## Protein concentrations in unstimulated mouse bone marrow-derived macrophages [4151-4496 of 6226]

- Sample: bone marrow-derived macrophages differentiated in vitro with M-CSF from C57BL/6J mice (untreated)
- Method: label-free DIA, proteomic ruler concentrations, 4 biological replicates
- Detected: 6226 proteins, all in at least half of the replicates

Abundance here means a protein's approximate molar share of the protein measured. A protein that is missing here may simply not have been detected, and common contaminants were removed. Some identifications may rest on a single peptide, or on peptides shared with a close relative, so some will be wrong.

- Cblb — 3 ppm
- Mrpl3 — 3 ppm
- Irf2bpl — 3 ppm
- Sco1 — 3 ppm
- Tapbpl — 3 ppm
- Brd2 — 3 ppm
- Madd — 3 ppm
- Dus3l — 3 ppm
- Cdc123 — 3 ppm
- Kifap3 — 3 ppm
- Usp10 — 3 ppm
- Nrbf2 — 3 ppm
- Fig4 — 3 ppm
- Gstm2 — 3 ppm
- Cdkn1b — 3 ppm
- Gm3839 — 3 ppm
- Itfg1 — 3 ppm
- Hddc2 — 3 ppm
- Ubr2 — 3 ppm
- Bysl — 3 ppm
- Trmt6 — 3 ppm
- Vps37a — 3 ppm
- Ppp2r2d — 3 ppm
- Pdlim1 — 3 ppm
- Zc3h12d — 3 ppm
- Slc35a2 — 3 ppm, detected in 3 of 4
- Trmt112 — 3 ppm
- Nop10 — 2.9 ppm
- Kdsr — 2.9 ppm
- Tbc1d2b — 2.9 ppm
- Sco2 — 2.9 ppm
- Rab34 — 2.9 ppm
- B4galt7 — 2.9 ppm
- Rngtt — 2.9 ppm
- Gna12 — 2.9 ppm
- Ubl7 — 2.9 ppm
- Ikzf1 — 2.9 ppm
- Dnajb12 — 2.9 ppm
- Parp4 — 2.9 ppm
- Def6 — 2.9 ppm
- Sars2 — 2.9 ppm
- Pfpl — 2.9 ppm
- Gigyf2 — 2.9 ppm
- Spp1 — 2.9 ppm
- Nt5dc1 — 2.9 ppm
- Commd6 — 2.9 ppm
- Senp3 — 2.9 ppm
- Cpd — 2.9 ppm
- Pank2 — 2.9 ppm
- B4galnt1 — 2.9 ppm
- Echdc1 — 2.9 ppm
- Cnot6l — 2.9 ppm
- Pak1ip1 — 2.9 ppm
- Pikfyve — 2.9 ppm
- Eif4g3 — 2.9 ppm
- Trmt5 — 2.9 ppm
- Nob1 — 2.9 ppm
- Fdx1 — 2.9 ppm
- Sec16a — 2.9 ppm
- Camkk2 — 2.9 ppm
- C6 — 2.9 ppm
- Fam241a — 2.9 ppm
- Ctso — 2.8 ppm
- Daxx — 2.8 ppm
- Grwd1 — 2.8 ppm
- Trip11 — 2.8 ppm
- Armh3 — 2.8 ppm
- Rai14 — 2.8 ppm
- Slc9a6 — 2.8 ppm
- Gkap1 — 2.8 ppm
- Ttc38 — 2.8 ppm
- Sfxn5 — 2.8 ppm
- Slc33a1 — 2.8 ppm
- Mitd1 — 2.8 ppm
- Gab2 — 2.8 ppm
- Mettl1 — 2.8 ppm
- Tbc1d24 — 2.8 ppm
- Trim65 — 2.8 ppm
- Cdk4 — 2.8 ppm
- Dpagt1 — 2.8 ppm
- Plcl2 — 2.8 ppm
- Pus7 — 2.8 ppm
- Usp24 — 2.8 ppm
- Derpc — 2.8 ppm
- Clec2d — 2.8 ppm
- Ccn1 — 2.8 ppm
- Pla2g7 — 2.8 ppm
- Zc3h18 — 2.8 ppm
- Clec7a — 2.8 ppm
- Pten — 2.8 ppm
- Rnf13 — 2.8 ppm
- Slamf9 — 2.7 ppm
- Slc25a30 — 2.7 ppm
- Selenot — 2.7 ppm
- Nudt7 — 2.7 ppm
- Tma16 — 2.7 ppm
- Rps6ka5 — 2.7 ppm
- Pold3 — 2.7 ppm
- Tfeb — 2.7 ppm
- Ergic2 — 2.7 ppm
- Ndufb8 — 2.7 ppm
- RO60 — 2.7 ppm
- Bcas3 — 2.7 ppm
- Zw10 — 2.7 ppm
- Fkbp1b — 2.7 ppm
- mt-Nd3 — 2.7 ppm
- Cdc16 — 2.7 ppm
- Fam3a — 2.7 ppm
- Fam234a — 2.7 ppm
- Nfkbib — 2.7 ppm
- Ccr5 — 2.7 ppm
- Snap47 — 2.7 ppm
- Meak7 — 2.7 ppm
- Pdpk1 — 2.7 ppm
- Nfrkb — 2.7 ppm
- Mrpl38 — 2.7 ppm
- Pou2f2 — 2.7 ppm
- Stag1 — 2.7 ppm
- Mif4gd — 2.7 ppm
- Cwc27 — 2.7 ppm
- Zcchc8 — 2.6 ppm
- Tbc1d23 — 2.6 ppm
- Hps5 — 2.6 ppm
- Mzt2 — 2.6 ppm, detected in 3 of 4
- Ccdc86 — 2.6 ppm
- Zmiz1 — 2.6 ppm
- Tm6sf1 — 2.6 ppm
- Pigu — 2.6 ppm
- Itgam — 2.6 ppm
- Ripk2 — 2.6 ppm
- Whr1 — 2.6 ppm
- Upf2 — 2.6 ppm
- Klf13 — 2.6 ppm
- Cers5 — 2.6 ppm
- Tnnc2 — 2.6 ppm
- Rpp38 — 2.6 ppm
- Coq9 — 2.6 ppm
- Tbl3 — 2.6 ppm
- Pdia5 — 2.6 ppm
- Cep250 — 2.6 ppm
- Ubl3 — 2.6 ppm, detected in 3 of 4
- Pals2 — 2.6 ppm
- Cwc22 — 2.6 ppm
- Mrpl55 — 2.6 ppm
- Ngly1 — 2.6 ppm
- Mrpl2 — 2.6 ppm
- Scaf4 — 2.6 ppm
- Frmd3 — 2.6 ppm
- Mia3 — 2.6 ppm
- Bdh1 — 2.6 ppm
- Glt8d1 — 2.6 ppm
- Olfr1461 — 2.6 ppm, detected in 3 of 4
- Ctr9 — 2.6 ppm
- Tmod1 — 2.6 ppm
- Polr2i — 2.6 ppm
- Skic3 — 2.6 ppm
- Iba57 — 2.6 ppm
- Cd151 — 2.6 ppm
- Slc39a10 — 2.6 ppm
- Stk17b — 2.6 ppm
- Dhx36 — 2.6 ppm
- Sestd1 — 2.6 ppm
- Mrps35 — 2.6 ppm
- Golgb1 — 2.5 ppm
- Pus10 — 2.5 ppm
- Cttn — 2.5 ppm
- Ocrl — 2.5 ppm
- Snx7 — 2.5 ppm
- Gfm2 — 2.5 ppm
- Cyp51a1 — 2.5 ppm
- Ctnna1 — 2.5 ppm
- Ankzf1 — 2.5 ppm
- Clasp1 — 2.5 ppm
- Tomm40l — 2.5 ppm
- Glmn — 2.5 ppm
- Ppan — 2.5 ppm
- Mrpl37 — 2.5 ppm
- Dpp8 — 2.5 ppm
- Smg9 — 2.5 ppm
- Etv6 — 2.5 ppm
- Ppil4 — 2.5 ppm
- Rps19bp1 — 2.5 ppm
- Rnf149 — 2.5 ppm
- Pex13 — 2.5 ppm
- Ppfibp2 — 2.5 ppm
- Katna1 — 2.5 ppm
- Grsf1 — 2.5 ppm
- Rhbdd1 — 2.5 ppm
- Slc4a1ap — 2.5 ppm
- Alkbh3 — 2.5 ppm
- Gorasp1 — 2.5 ppm
- Fam20b — 2.5 ppm
- Gabpa — 2.5 ppm
- Pi4kb — 2.5 ppm
- Tmem50b — 2.5 ppm
- Scnm1 — 2.5 ppm
- Gpalpp1 — 2.5 ppm
- Fam210a — 2.5 ppm
- Nudcd1 — 2.5 ppm
- Gsdma — 2.5 ppm
- Alg10b — 2.5 ppm
- Ecm1 — 2.5 ppm
- Helb — 2.5 ppm
- Opa3 — 2.5 ppm, detected in 3 of 4
- Gpatch11 — 2.5 ppm
- Ear2 — 2.5 ppm
- Sowahc — 2.5 ppm
- Ccdc167 — 2.5 ppm
- Hsd17b7 — 2.5 ppm
- Kifbp — 2.4 ppm
- Amh — 2.4 ppm, detected in 2 of 4
- Zbtb7a — 2.4 ppm
- Gca — 2.4 ppm
- Slamf7 — 2.4 ppm
- Scyl3 — 2.4 ppm
- Qsox1 — 2.4 ppm
- Ms4a6d — 2.4 ppm
- Dsp — 2.4 ppm
- Huwe1 — 2.4 ppm
- Gm20547 — 2.4 ppm
- Gga2 — 2.4 ppm
- Cisd3 — 2.4 ppm
- Gemin2 — 2.4 ppm
- Kif1b — 2.4 ppm
- Ifngr1 — 2.4 ppm
- Mrps18b — 2.4 ppm
- Pik3r5 — 2.4 ppm
- Mtif2 — 2.4 ppm
- Neurl3 — 2.4 ppm
- Sumf1 — 2.4 ppm
- Hmgn3 — 2.4 ppm
- Rbm26 — 2.4 ppm
- Hic2 — 2.4 ppm
- Ninj1 — 2.4 ppm
- Rusf1 — 2.4 ppm
- Sh3bp2 — 2.4 ppm
- Gcc1 — 2.4 ppm
- Tomm7 — 2.4 ppm
- Bsdc1 — 2.4 ppm
- Tsr1 — 2.4 ppm
- Mrpl24 — 2.3 ppm
- Mrps14 — 2.3 ppm
- Os9 — 2.3 ppm
- Znf800 — 2.3 ppm
- Cdk2ap1/Cdk2ap2 — 2.3 ppm
- Ralgapb — 2.3 ppm
- Lmbrd1 — 2.3 ppm
- Plaur — 2.3 ppm
- Hat1 — 2.3 ppm
- Ptdss2 — 2.3 ppm
- Fndc3b — 2.3 ppm
- Hbs1l — 2.3 ppm
- Osbpl3 — 2.3 ppm
- Rhbdf2 — 2.3 ppm
- Znrf2 — 2.3 ppm
- Ddx60 — 2.3 ppm
- Spast — 2.3 ppm
- Mfsd5 — 2.3 ppm
- Ubac1 — 2.3 ppm
- Rsad2 — 2.3 ppm
- Man1a2 — 2.3 ppm
- Acaca — 2.3 ppm
- Olfr827 — 2.3 ppm
- Tcp11l1 — 2.3 ppm
- Rrp12 — 2.3 ppm
- Bltp3b — 2.3 ppm
- Itga4 — 2.3 ppm
- Rbm45 — 2.3 ppm
- Borcs5 — 2.3 ppm
- Naa40 — 2.3 ppm
- Znf830 — 2.3 ppm
- Apoh — 2.3 ppm
- Nr2c2ap — 2.3 ppm, detected in 3 of 4
- Arg2 — 2.3 ppm
- Zfand6 — 2.3 ppm
- Vrk3 — 2.2 ppm
- Dapk1 — 2.2 ppm
- Cetn3 — 2.2 ppm
- Isg20l2 — 2.2 ppm
- Ccdc134 — 2.2 ppm
- Mcat — 2.2 ppm
- Alg3 — 2.2 ppm
- Ktn1 — 2.2 ppm
- Ddx24 — 2.2 ppm
- Kat7 — 2.2 ppm
- Fbxl20 — 2.2 ppm
- Birc6 — 2.2 ppm
- Slc4a7 — 2.2 ppm
- Gpr137b — 2.2 ppm
- Aph1c — 2.2 ppm
- Vps37b — 2.2 ppm
- Relb — 2.2 ppm
- Phlda3 — 2.2 ppm
- Dnttip1 — 2.2 ppm
- Eps8 — 2.2 ppm
- Mettl26 — 2.2 ppm, detected in 3 of 4
- Eppk1 — 2.2 ppm
- Man1b1 — 2.2 ppm
- Akap13 — 2.2 ppm
- Reps2 — 2.2 ppm
- Pilra — 2.2 ppm
- Zc3h14 — 2.2 ppm
- Clp1 — 2.2 ppm
- Mak16 — 2.2 ppm
- Dym — 2.2 ppm
- Glb1l — 2.2 ppm
- Gtf2a2 — 2.2 ppm
- Ltn1 — 2.2 ppm
- St3gal5 — 2.2 ppm
- Msmo1 — 2.2 ppm
- Lrrc8c — 2.2 ppm
- Tut7 — 2.2 ppm
- Slc26a11 — 2.2 ppm
- Slc30a6 — 2.2 ppm
- Msh2 — 2.1 ppm
- Rbm28 — 2.1 ppm
- Gtpbp8 — 2.1 ppm
- Sparc — 2.1 ppm
- Fntb — 2.1 ppm
- Arhgap5 — 2.1 ppm
- Xpnpep3 — 2.1 ppm
- Tsen34 — 2.1 ppm
- Ttc39b — 2.1 ppm
- Ctu1 — 2.1 ppm
- Galnt1 — 2.1 ppm
- Igfbp2 — 2.1 ppm
- Arfip2 — 2.1 ppm
- Gtf3c5 — 2.1 ppm
- Ifi203 — 2.1 ppm
- Bcs1l — 2.1 ppm
- Chuk — 2.1 ppm
- Sidt2 — 2.1 ppm
- Uqcc1 — 2.1 ppm
- Gpkow — 2.1 ppm
- Cox7a2l — 2.1 ppm
- Tbc1d20 — 2.1 ppm
- Rbm5 — 2.1 ppm
- Glipr1 — 2.1 ppm
- Ttl — 2.1 ppm
- Ms4a7 — 2.1 ppm
- Xpo4 — 2.1 ppm
- Enpp4 — 2.1 ppm
- Wdr33 — 2 ppm
- Naa30 — 2 ppm
- Mrpl57 — 2 ppm
- Riox2 — 2 ppm